Nuclear interactors of the truncated DUX4-del50 variant in human REH B-cell leukemia cells by tandem affinity purification

DUX4-del50 is a rearranged DUX4 variant that lacks the C-terminal transactivation region but keeps the DNA-binding homeodomains. It was expressed as a tagged protein for 12 hours with doxycycline in REH B-cell leukemia cells. It was then purified in tandem from nuclear extracts alongside empty-vector control purifications.

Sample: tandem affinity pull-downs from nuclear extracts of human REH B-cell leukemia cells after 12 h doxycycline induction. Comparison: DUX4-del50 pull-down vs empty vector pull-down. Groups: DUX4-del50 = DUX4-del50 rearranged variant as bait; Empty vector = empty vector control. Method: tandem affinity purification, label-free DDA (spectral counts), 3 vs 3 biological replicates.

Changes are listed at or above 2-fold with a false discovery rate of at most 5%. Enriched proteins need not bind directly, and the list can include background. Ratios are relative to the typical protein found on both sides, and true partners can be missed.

Of 586 proteins tested, 20 were enriched.

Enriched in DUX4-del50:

| Gene | Name | Fold | Same direction in | q |
| --- | --- | --- | --- | --- |
| GLYR1 | Cytokine-like nuclear factor N-PAC | 15-fold | 3/3 | 0.04 |

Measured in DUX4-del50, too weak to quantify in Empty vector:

| Gene name | Name | Replicates detected |
| --- | --- | --- |
| DUX4/DUX4L9/DUX4L7/… | Double homeobox protein 4 | 3/3 |
| SF3A1 | Splicing factor 3A subunit 1 | 3/3 |
| MDC1 | Mediator of DNA damage checkpoint protein 1 | 3/3 |
| NUSAP1 | Nucleolar and spindle-associated protein 1 | 3/3 |
| RUVBL1 | RuvB-like 1 | 3/3 |
| DDX21 | Nucleolar RNA helicase 2 | 3/3 |
| SF3B1 | Splicing factor 3B subunit 1 | 3/3 |
| DDX1 | ATP-dependent RNA helicase DDX1 | 3/3 |
| DNMT1 | DNA (cytosine-5)-methyltransferase 1 | 3/3 |
| STRBP | Spermatid perinuclear RNA-binding protein | 3/3 |
| HCFC1 | Host cell factor 1 | 3/3 |
| TERF2IP | Telomeric repeat-binding factor 2-interacting protein 1 | 3/3 |
| RBM15 | RNA-binding protein 15 | 3/3 |
| RBM39 | RNA-binding protein 39 | 3/3 |
| ACIN1 | Apoptotic chromatin condensation inducer in the nucleus | 3/3 |
| SNRPA1 | U2 small nuclear ribonucleoprotein A' | 3/3 |
| NXF1 | Nuclear RNA export factor 1 | 3/3 |
| ADAR | Double-stranded RNA-specific adenosine deaminase | 3/3 |
| SF3A3 | Splicing factor 3A subunit 3 | 3/3 |

The largest measured fold enrichment (about 14.5-fold) is for GLYR1 (N-PAC), a chromatin-associated dehydrogenase-like protein. Other co-purifying proteins include DNMT1, HCFC1, splicing factors (SF3A1, SF3B1) and RNA helicases (DDX1, DDX21). Nuclear proteins as a group are recovered more in these purifications, so weaker enrichments partly reflect greater overall yield.